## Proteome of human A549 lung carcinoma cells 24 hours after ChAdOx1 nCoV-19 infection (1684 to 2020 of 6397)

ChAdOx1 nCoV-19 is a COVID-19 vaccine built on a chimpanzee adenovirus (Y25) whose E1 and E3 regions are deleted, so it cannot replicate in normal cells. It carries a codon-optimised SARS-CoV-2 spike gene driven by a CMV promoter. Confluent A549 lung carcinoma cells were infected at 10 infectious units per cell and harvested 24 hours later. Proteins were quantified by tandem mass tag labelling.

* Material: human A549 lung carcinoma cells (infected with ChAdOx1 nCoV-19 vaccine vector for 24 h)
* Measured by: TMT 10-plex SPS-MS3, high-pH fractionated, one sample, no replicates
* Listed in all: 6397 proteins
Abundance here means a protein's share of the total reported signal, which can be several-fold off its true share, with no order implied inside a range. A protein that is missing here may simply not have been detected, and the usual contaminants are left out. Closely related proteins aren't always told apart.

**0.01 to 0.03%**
gene	accession	name
AAAS	Q9NRG9	Aladin
AASDHPPT	Q9NRN7	L-aminoadipate-semialdehyde dehydrogenase-phosphopantetheinyl transferase
AATF	Q9NY61	Protein AATF
ABCF3	Q9NUQ8	ATP-binding cassette sub-family F member 3
ABTB3	A6QL63	Ankyrin repeat- and BTB/POZ domain-containing protein 3
ACAA1	P09110	3-ketoacyl-CoA thiolase, peroxisomal
ACAA2	P42765	3-ketoacyl-CoA thiolase, mitochondrial
ACBD3	Q9H3P7	Golgi resident protein GCP60
ACTR1A	P61163	Alpha-centractin
ADAM17	P78536	Disintegrin and metalloproteinase domain-containing protein 17
ADAM9	Q13443	Disintegrin and metalloproteinase domain-containing protein 9
ADRM1	Q16186	Proteasomal ubiquitin receptor ADRM1
AFG2A	Q8NB90	ATPase family gene 2 protein homolog A
AFG2B	Q9BVQ7	ATPase family gene 2 protein homolog B
AGK	Q53H12	Acylglycerol kinase, mitochondrial
AGL	P35573	Glycogen debranching enzyme
AIMP2	Q13155	Aminoacyl tRNA synthase complex-interacting multifunctional protein 2
AK4	P27144	Adenylate kinase 4, mitochondrial
AKAP8	O43823	A-kinase anchor protein 8
AKAP8L	Q9ULX6	A-kinase anchor protein 8-like
ALDH16A1	Q8IZ83	Aldehyde dehydrogenase family 16 member A1
ALDOC	P09972	Fructose-bisphosphate aldolase C
ALKBH5	Q6P6C2	RNA demethylase ALKBH5
ANP32E	Q9BTT0	Acidic leucine-rich nuclear phosphoprotein 32 family member E
ARF6	P62330	ADP-ribosylation factor 6
ARFGAP1	Q8N6T3	ADP-ribosylation factor GTPase-activating protein 1
ARFGEF2	Q9Y6D5	Brefeldin A-inhibited guanine nucleotide-exchange protein 2
ARFIP1	P53367	Arfaptin-1
ARGLU1	Q9NWB6	Arginine and glutamate-rich protein 1
ARHGAP1	Q07960	Rho GTPase-activating protein 1
ARHGAP12	Q8IWW6	Rho GTPase-activating protein 12
ARHGAP17	Q68EM7	Rho GTPase-activating protein 17
ARHGAP29	Q52LW3	Rho GTPase-activating protein 29
ARL2	P36404	ADP-ribosylation factor-like protein 2
ARMT1	Q9H993	Damage-control phosphatase ARMT1
ARPC4	P59998	Actin-related protein 2/3 complex subunit 4
ARRB2	P32121	Beta-arrestin-2
ASAH1	Q13510	Acid ceramidase
ASMTL	O95671	Probable bifunctional dTTP/UTP pyrophosphatase/methyltransferase protein
ATG3	Q9NT62	Ubiquitin-like-conjugating enzyme ATG3
ATG7	O95352	Ubiquitin-like modifier-activating enzyme ATG7
ATL2	Q8NHH9	Atlastin-2
ATP6V1B2	P21281	V-type proton ATPase subunit B, brain isoform
BAX	Q07812	Apoptosis regulator BAX
BCAS2	O75934	Pre-mRNA-splicing factor SPF27
BICC1	Q9H694	Protein bicaudal C homolog 1
BICD2	Q8TD16	Protein bicaudal D homolog 2
BIN1	O00499	Myc box-dependent-interacting protein 1
BRD4	O60885	Bromodomain-containing protein 4
BTAF1	O14981	TATA-binding protein-associated factor 172
CA12	O43570	Carbonic anhydrase 12
CASP6	P55212	Caspase-6
CCDC22	O60826	Coiled-coil domain-containing protein 22
CCDC93	Q567U6	Coiled-coil domain-containing protein 93
CCNB1	P14635	G2/mitotic-specific cyclin-B1
CDKN2AIP	Q9NXV6	CDKN2A-interacting protein
CDV3	Q9UKY7	Protein CDV3 homolog
CHMP2A	O43633	Charged multivesicular body protein 2a
CHMP2B	Q9UQN3	Charged multivesicular body protein 2b
CIAO1	O76071	Probable cytosolic iron-sulfur protein assembly protein CIAO1
CLPB	Q9H078	Mitochondrial disaggregase
CLTA	P09496	Clathrin light chain A
CMBL	Q96DG6	Carboxymethylenebutenolidase homolog
CNN3	Q15417	Calponin-3
COPG2	Q9UBF2	Coatomer subunit gamma-2
COPS6	Q7L5N1	COP9 signalosome complex subunit 6
CPPED1	Q9BRF8	Serine/threonine-protein phosphatase CPPED1
CRAT	P43155	Carnitine O-acetyltransferase
CSNK2A2	P19784	Casein kinase II subunit alpha'
CYP4F11	Q9HBI6	Cytochrome P450 4F11
DAPK1	P53355	Death-associated protein kinase 1
DCTPP1	Q9H773	dCTP pyrophosphatase 1
DDB2	Q92466	DNA damage-binding protein 2
DDX20	Q9UHI6	Probable ATP-dependent RNA helicase DDX20
DICER1	Q9UPY3	Endoribonuclease Dicer
DIP2B	Q9P265	Disco-interacting protein 2 homolog B
DLG5	Q8TDM6	Disks large homolog 5
DNAJB11	Q9UBS4	DnaJ homolog subfamily B member 11
DNAJC10	Q8IXB1	DnaJ homolog subfamily C member 10
DNMBP	Q6XZF7	Dynamin-binding protein
DPP9	Q86TI2	Dipeptidyl peptidase 9
DUS3L	Q96G46	tRNA-dihydrouridine(47) synthase [NAD(P)(+)]-like
ECI2	O75521	Enoyl-CoA delta isomerase 2
EEF1E1	O43324	Eukaryotic translation elongation factor 1 epsilon-1
EIF2B4	Q9UI10	Translation initiation factor eIF2B subunit delta
ELP3	Q9H9T3	Elongator complex protein 3
EMC3	Q9P0I2	ER membrane protein complex subunit 3
ERAL1	O75616	GTPase Era, mitochondrial
ERGIC1	Q969X5	Endoplasmic reticulum-Golgi intermediate compartment protein 1
ERMP1	Q7Z2K6	Endoplasmic reticulum metallopeptidase 1
EXOC1	Q9NV70	Exocyst complex component 1
EXOSC7	Q15024	Exosome complex component RRP42
F11R	Q9Y624	Junctional adhesion molecule A
FADS2	O95864	Acyl-CoA 6-desaturase
FAM114A1	Q8IWE2	Protein NOXP20
FAM114A2	Q9NRY5	Protein FAM114A2
FAM136A	Q96C01	Protein FAM136A
FAM177A1	Q8N128	Protein FAM177A1
FASTKD2	Q9NYY8	FAST kinase domain-containing protein 2, mitochondrial
FBXO22	Q8NEZ5	F-box only protein 22
FERMT2	Q96AC1	Fermitin family homolog 2
FMNL2	Q96PY5	Formin-like protein 2
FN1	P02751	Fibronectin
FOCAD	Q5VW36	Focadhesin
GADD45GIP1	Q8TAE8	Large ribosomal subunit protein mL64
GGCT	O75223	Gamma-glutamylcyclotransferase
GHITM	Q9H3K2	Growth hormone-inducible transmembrane protein
GIPC1	O14908	PDZ domain-containing protein GIPC1
GLE1	Q53GS7	mRNA export factor GLE1
GMPPA	Q96IJ6	Mannose-1-phosphate guanylyltransferase regulatory subunit alpha
GNAI2	P04899	Guanine nucleotide-binding protein G(i) subunit alpha-2
GNAQ	P50148	Guanine nucleotide-binding protein G(q) subunit alpha
GNL3L	Q9NVN8	Guanine nucleotide-binding protein-like 3-like protein
GNPNAT1	Q96EK6	Glucosamine 6-phosphate N-acetyltransferase
GOLGA1	Q92805	Golgin subfamily A member 1
GOLIM4	O00461	Golgi integral membrane protein 4
GORASP2	Q9H8Y8	Golgi reassembly-stacking protein 2
GPATCH8	Q9UKJ3	G patch domain-containing protein 8
GPC1	P35052	Glypican-1
GPHN	Q9NQX3	Gephyrin
GPRC5A	Q8NFJ5	Retinoic acid-induced protein 3
GRSF1	Q12849	G-rich sequence factor 1
GYS1	P13807	Glycogen [starch] synthase, muscle
HAGH	Q16775	Hydroxyacylglutathione hydrolase, mitochondrial
HERC2	O95714	E3 ubiquitin-protein ligase HERC2
HIBCH	Q6NVY1	3-hydroxyisobutyryl-CoA hydrolase, mitochondrial
HINT1	P49773	Adenosine 5'-monophosphoramidase HINT1
HMCES	Q96FZ2	Abasic site processing protein HMCES
HNRNPLL	Q8WVV9	Heterogeneous nuclear ribonucleoprotein L-like
HTT	P42858	Huntingtin
IGF1R	P08069	Insulin-like growth factor 1 receptor
INTS3	Q68E01	Integrator complex subunit 3
INTS6	Q9UL03	Integrator complex subunit 6
IREB2	P48200	Iron-responsive element-binding protein 2
ITCH	Q96J02	E3 ubiquitin-protein ligase Itchy homolog
JPT1	Q9UK76	Jupiter microtubule associated homolog 1
KDM2A	Q9Y2K7	Lysine-specific demethylase 2A
KIDINS220	Q9ULH0	Kinase D-interacting substrate of 220 kDa
KIN	O60870	DNA/RNA-binding protein KIN17
KPNA4	O00629	Importin subunit alpha-3
LBR	Q14739	Delta(14)-sterol reductase LBR
LEMD3	Q9Y2U8	Inner nuclear membrane protein Man1
LRPAP1	P30533	Alpha-2-macroglobulin receptor-associated protein
LRRC40	Q9H9A6	Leucine-rich repeat-containing protein 40
LRSAM1	Q6UWE0	E3 ubiquitin-protein ligase LRSAM1
LSG1	Q9H089	Large subunit GTPase 1 homolog
LTV1	Q96GA3	Protein LTV1 homolog
LYN	P07948	Tyrosine-protein kinase Lyn
MAD1L1	Q9Y6D9	Mitotic spindle assembly checkpoint protein MAD1
MALT1	Q9UDY8	Mucosa-associated lymphoid tissue lymphoma translocation protein 1
MAP2K3	P46734	Dual specificity mitogen-activated protein kinase kinase 3
MAP2K4	P45985	Dual specificity mitogen-activated protein kinase kinase 4
MARCKS	P29966	Myristoylated alanine-rich C-kinase substrate
MBOAT7	Q96N66	Membrane-bound acylglycerophosphatidylinositol O-acyltransferase MBOAT7
MED1	Q15648	Mediator of RNA polymerase II transcription subunit 1
MEMO1	Q9Y316	Protein MEMO1
MESD	Q14696	LRP chaperone MESD
MET	P08581	Hepatocyte growth factor receptor
METTL3	Q86U44	N(6)-adenosine-methyltransferase catalytic subunit METTL3
MFN1	Q8IWA4	Mitofusin-1
MINPP1	Q9UNW1	Multiple inositol polyphosphate phosphatase 1
MLH1	P40692	DNA mismatch repair protein Mlh1
MMS19	Q96T76	MMS19 nucleotide excision repair protein homolog
MMUT	P22033	Methylmalonyl-CoA mutase, mitochondrial
MOV10	Q9HCE1	Helicase MOV-10
MPDU1	O75352	Mannose-P-dolichol utilization defect 1 protein
MRC2	Q9UBG0	C-type mannose receptor 2
MRPL19	P49406	Large ribosomal subunit protein bL19m
MRPL47	Q9HD33	Large ribosomal subunit protein uL29m
MRPL49	Q13405	Large ribosomal subunit protein mL49
MRPS34	P82930	Small ribosomal subunit protein mS34
MRPS35	P82673	Small ribosomal subunit protein mS35
MRPS5	P82675	Small ribosomal subunit protein uS5m
MRTFB	Q9ULH7	Myocardin-related transcription factor B
MSI2	Q96DH6	RNA-binding protein Musashi homolog 2
MT-CO2	P00403	Cytochrome c oxidase subunit 2
MTCH2	Q9Y6C9	Mitochondrial carrier homolog 2
MYDGF	Q969H8	Myeloid-derived growth factor
MYLK	Q15746	Myosin light chain kinase, smooth muscle
NAGK	Q9UJ70	N-acetyl-D-glucosamine kinase
NAPG	Q99747	Gamma-soluble NSF attachment protein
NCOR1	O75376	Nuclear receptor corepressor 1
NDUFA4	O00483	Cytochrome c oxidase subunit NDUFA4
NDUFAF7	Q7L592	Protein arginine methyltransferase NDUFAF7, mitochondrial
NELFB	Q8WX92	Negative elongation factor B
NIPBL	Q6KC79	Nipped-B-like protein
NIPSNAP1	Q9BPW8	Protein NipSnap homolog 1
NLE1	Q9NVX2	Notchless protein homolog 1
NOA1	Q8NC60	Nitric oxide-associated protein 1
NOB1	Q9ULX3	RNA-binding protein NOB1
NSD2	O96028	Histone-lysine N-methyltransferase NSD2
NTPCR	Q9BSD7	Cancer-related nucleoside-triphosphatase
NUBP1	P53384	Cytosolic Fe-S cluster assembly factor NUBP1
NUMB	P49757	Protein numb homolog
NUP50	Q9UKX7	Nuclear pore complex protein Nup50
OCRL	Q01968	Inositol polyphosphate 5-phosphatase OCRL
OS9	Q13438	Protein OS-9
OSGEP	Q9NPF4	tRNA N6-adenosine threonylcarbamoyltransferase
PDCD10	Q9BUL8	Programmed cell death protein 10
PDCL3	Q9H2J4	Phosducin-like protein 3
PDE12	Q6L8Q7	2',5'-phosphodiesterase 12
PDZD8	Q8NEN9	PDZ domain-containing protein 8
PGAM5	Q96HS1	Serine/threonine-protein phosphatase PGAM5, mitochondrial
PGP	A6NDG6	Glycerol-3-phosphate phosphatase
PI4K2A	Q9BTU6	Phosphatidylinositol 4-kinase type 2-alpha
PIN4	Q9Y237	Peptidyl-prolyl cis-trans isomerase NIMA-interacting 4
PLK1	P53350	Serine/threonine-protein kinase PLK1
PLOD1	Q02809	Procollagen-lysine,2-oxoglutarate 5-dioxygenase 1
PLRG1	O43660	Pleiotropic regulator 1
PM20D2	Q8IYS1	Xaa-Arg dipeptidase
POLR1E	Q9GZS1	DNA-directed RNA polymerase I subunit RPA49
POLR3A	O14802	DNA-directed RNA polymerase III subunit RPC1
PPIH	O43447	Peptidyl-prolyl cis-trans isomerase H
PPIP5K2	O43314	Inositol hexakisphosphate and diphosphoinositol-pentakisphosphate kinase 2
PPM1A	P35813	Protein phosphatase 1A
PPM1B	O75688	Protein phosphatase 1B
PPP2R5A	Q15172	Serine/threonine-protein phosphatase 2A 56 kDa regulatory subunit alpha isoform
PPP2R5E	Q16537	Serine/threonine-protein phosphatase 2A 56 kDa regulatory subunit epsilon isoform
PPP4R2	Q9NY27	Serine/threonine-protein phosphatase 4 regulatory subunit 2
PPP6C	O00743	Serine/threonine-protein phosphatase 6 catalytic subunit
PRKAA1	Q13131	5'-AMP-activated protein kinase catalytic subunit alpha-1
PRKAR1A	P10644	cAMP-dependent protein kinase type I-alpha regulatory subunit
PSMB1	P20618	Proteasome subunit beta type-1
PSMB3	P49720	Proteasome subunit beta type-3
PSMB4	P28070	Proteasome subunit beta type-4
PSMD5	Q16401	26S proteasome non-ATPase regulatory subunit 5
PSMG2	Q969U7	Proteasome assembly chaperone 2
PURA	Q00577	Transcriptional activator protein Pur-alpha
PUS1	Q9Y606	Pseudouridylate synthase 1 homolog
PXN	P49023	Paxillin
QNG1	Q5T6V5	Queuosine 5'-phosphate N-glycosylase/hydrolase
RAB11FIP1	Q6WKZ4	Rab11 family-interacting protein 1
RAB1B	Q9H0U4	Ras-related protein Rab-1B
RAB32	Q13637	Ras-related protein Rab-32
RAD23A	P54725	UV excision repair protein RAD23 homolog A
RANBP3	Q9H6Z4	Ran-binding protein 3
RBM12B	Q8IXT5	RNA-binding protein 12B
RBM27	Q9P2N5	RNA-binding protein 27
RBM34	P42696	RNA-binding protein 34
RBM47	A0AV96	RNA-binding protein 47
RCL1	Q9Y2P8	RNA 3'-terminal phosphate cyclase-like protein
REEP5	Q00765	Receptor expression-enhancing protein 5
RETSAT	Q6NUM9	All-trans-retinol 13,14-reductase
RFC3	P40938	Replication factor C subunit 3
RHEB	Q15382	GTP-binding protein Rheb
RHOF	Q9HBH0	Rho-related GTP-binding protein RhoF
RHOT1	Q8IXI2	Mitochondrial Rho GTPase 1
RHOT2	Q8IXI1	Mitochondrial Rho GTPase 2
RHPN2	Q8IUC4	Rhophilin-2
RIOK2	Q9BVS4	Serine/threonine-protein kinase RIO2
RPL37	P61927	Large ribosomal subunit protein eL37
RPP30	P78346	Ribonuclease P protein subunit p30
RPRD1B	Q9NQG5	Regulation of nuclear pre-mRNA domain-containing protein 1B
RPS26	P62854	Small ribosomal subunit protein eS26
RPS27	P42677	Small ribosomal subunit protein eS27
RRP8	O43159	Ribosomal RNA-processing protein 8
S100A13	Q99584	Protein S100-A13
SCAF1	Q9H7N4	Splicing factor, arginine/serine-rich 19
SCYL1	Q96KG9	N-terminal kinase-like protein
SDC1	P18827	Syndecan-1
SEC22B	O75396	Vesicle-trafficking protein SEC22b
SEC24A	O95486	Protein transport protein Sec24A
SERPINE1	P05121	Plasminogen activator inhibitor 1
SF3B6	Q9Y3B4	Splicing factor 3B subunit 6
SFXN1	Q9H9B4	Sideroflexin-1
SH3GLB1	Q9Y371	Endophilin-B1
SHMT1	P34896	Serine hydroxymethyltransferase, cytosolic
SIRPA	P78324	Tyrosine-protein phosphatase non-receptor type substrate 1
SLC25A1	P53007	Tricarboxylate transport protein, mitochondrial
SLC25A11	Q02978	Mitochondrial 2-oxoglutarate/malate carrier protein
SLC27A2	O14975	Long-chain fatty acid transport protein 2
SLC27A4	Q6P1M0	Long-chain fatty acid transport protein 4
SLC39A10	Q9ULF5	Zinc transporter ZIP10
SMARCAD1	Q9H4L7	SWI/SNF-related matrix-associated actin-dependent regulator of chromatin subfamily A containing DEAD/H box 1
SMC5	Q8IY18	Structural maintenance of chromosomes protein 5
SMG8	Q8ND04	Nonsense-mediated mRNA decay factor SMG8
SNAP29	O95721	Synaptosomal-associated protein 29
SNRNP40	Q96DI7	U5 small nuclear ribonucleoprotein 40 kDa protein
SNRPB2	P08579	U2 small nuclear ribonucleoprotein B''
SNRPE	P62304	Small nuclear ribonucleoprotein E
SPAG7	O75391	Sperm-associated antigen 7
SRFBP1	Q8NEF9	Serum response factor-binding protein 1
SRGAP1	Q7Z6B7	SLIT-ROBO Rho GTPase-activating protein 1
SRM	P19623	Spermidine synthase
SRSF3	P84103	Serine/arginine-rich splicing factor 3
SRSF7	Q16629	Serine/arginine-rich splicing factor 7
SRXN1	Q9BYN0	Sulfiredoxin-1
STRBP	Q96SI9	Spermatid perinuclear RNA-binding protein
STRN	O43815	Striatin
STXBP2	Q15833	Syntaxin-binding protein 2
SUCLG1	P53597	Succinate--CoA ligase [ADP/GDP-forming] subunit alpha, mitochondrial
SUGP1	Q8IWZ8	SURP and G-patch domain-containing protein 1
SULT2B1	O00204	Sulfotransferase 2B1
SURF6	O75683	Surfeit locus protein 6
SVIL	O95425	Supervillin
TACC3	Q9Y6A5	Transforming acidic coiled-coil-containing protein 3
TASOR	Q9UK61	Protein TASOR
TBL1XR1	Q9BZK7	F-box-like/WD repeat-containing protein TBL1XR1
TBRG4	Q969Z0	FAST kinase domain-containing protein 4
TDRD7	Q8NHU6	Tudor domain-containing protein 7
TECR	Q9NZ01	Very-long-chain enoyl-CoA reductase
TERF2	Q15554	Telomeric repeat-binding factor 2
TEX10	Q9NXF1	Testis-expressed protein 10
THOC5	Q13769	THO complex subunit 5
THUMPD3	Q9BV44	tRNA (guanine(6)-N(2))-methyltransferase THUMP3
TIMM10	P62072	Mitochondrial import inner membrane translocase subunit Tim10
TM9SF4	Q92544	Transmembrane 9 superfamily member 4
TOMM34	Q15785	Mitochondrial import receptor subunit TOM34
TPD52L2	O43399	Tumor protein D54
TRAF2	Q12933	TNF receptor-associated factor 2
TSFM	P43897	Elongation factor Ts, mitochondrial
TTC27	Q6P3X3	Tetratricopeptide repeat protein 27
TUBGCP2	Q9BSJ2	Gamma-tubulin complex component 2
TXNDC17	Q9BRA2	Thioredoxin domain-containing protein 17
TYMS	P04818	Thymidylate synthase
U2AF1	Q01081	Splicing factor U2AF 35 kDa subunit
UBA3	Q8TBC4	NEDD8-activating enzyme E1 catalytic subunit
UBE4B	O95155	Ubiquitin conjugation factor E4 B
UBLCP1	Q8WVY7	Ubiquitin-like domain-containing CTD phosphatase 1
UBR2	Q8IWV8	E3 ubiquitin-protein ligase UBR2
UCK2	Q9BZX2	Uridine-cytidine kinase 2
UEVLD	Q8IX04	Ubiquitin-conjugating enzyme E2 variant 3
UQCRFS1	P47985	Cytochrome b-c1 complex subunit Rieske, mitochondrial
USP11	P51784	Ubiquitin carboxyl-terminal hydrolase 11
UTP15	Q8TED0	U3 small nucleolar RNA-associated protein 15 homolog
UTP4	Q969X6	U3 small nucleolar RNA-associated protein 4 homolog
VAPB	O95292	Vesicle-associated membrane protein-associated protein B/C
VPS4B	O75351	Vacuolar protein sorting-associated protein 4B
WDR11	Q9BZH6	WD repeat-containing protein 11
WDR43	Q15061	WD repeat-containing protein 43
WDR5	P61964	WD repeat-containing protein 5
XAB2	Q9HCS7	Pre-mRNA-splicing factor SYF1
YARS2	Q9Y2Z4	Tyrosine--tRNA ligase, mitochondrial
YTHDF2	Q9Y5A9	YTH domain-containing family protein 2
ZC3H4	Q9UPT8	Zinc finger CCCH domain-containing protein 4
ZRANB2	O95218	Zinc finger Ran-binding domain-containing protein 2
ZWILCH	Q9H900	Protein zwilch homolog